ZNF624 Zinc finger protein 624, Homo sapiens

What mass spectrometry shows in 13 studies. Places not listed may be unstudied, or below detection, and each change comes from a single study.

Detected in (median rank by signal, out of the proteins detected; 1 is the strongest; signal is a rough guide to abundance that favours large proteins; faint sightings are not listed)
* hESC-derived organoids; rank 1100 of 7200 (1 study)
* MO3.13 cells; rank 1100 of 2000 (1 study)
* colorectal cancer organoid cells; rank 1900 of 3000 (1 study)
* germinal vesicle oocytes; rank 4200 of 6000 (1 study)
* A549 cells (Homo sapiens with Influenza A virus); rank 5300 of 8600 (1 study)
* MCF7 cells; rank 5800 of 8600 (1 study)

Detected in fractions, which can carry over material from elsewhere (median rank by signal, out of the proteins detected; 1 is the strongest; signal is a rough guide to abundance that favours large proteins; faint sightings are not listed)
* HEK293T cells, microsomes; rank 510 of 5600 (1 study)

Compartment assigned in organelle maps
* nucleus; NCI-H727 cells

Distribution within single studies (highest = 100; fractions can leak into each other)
* fractions of HEK293T cells: microsomes 100, SEC61b-positive ER membrane vesicles 51, whole 38

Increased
* human HCT-116 colon cancer cells | CB093 (24 h) vs DMSO | 2x (n=4)
* human KOLF2.1J iPSCs differentiated into neurons in culture | day 7 of neuronal differentiation vs undifferentiated iPSCs | 3x (n=5)
* human KOLF2.1J iPSCs differentiated into neurons in culture | day 10 of neuronal differentiation vs undifferentiated iPSCs | 2.7x (n=5)
* human KOLF2.1J iPSCs differentiated into neurons in culture | day 14 of neuronal differentiation vs undifferentiated iPSCs | 4.4x (n=5)
* human KOLF2.1J iPSCs differentiated into neurons in culture | day 21 of neuronal differentiation vs undifferentiated iPSCs | 4x (n=5)
* human KOLF2.1J iPSCs differentiated into neurons in culture | day 28 of neuronal differentiation vs undifferentiated iPSCs | 9x (n=5)

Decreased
* human HEK293T cells | MLN4924 (2 µM, 24 h) vs DMSO | 1.8x (n=3)
* induced hepatocytes differentiated from human iPSCs in culture vs human induced pluripotent stem cells | induced hepatocytes vs iPSCs, both control | 1.8x (n=5)

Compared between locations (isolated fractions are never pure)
* Homo sapiens CD4+ T cells | membrane/organelle fraction vs cytosol, resting cells | 1.6x lower (n=3)
* human HEK293T cells expressing cleavable epitope-tagged SEC61b | microsomes vs cell lysate | 2.5x higher (n=3)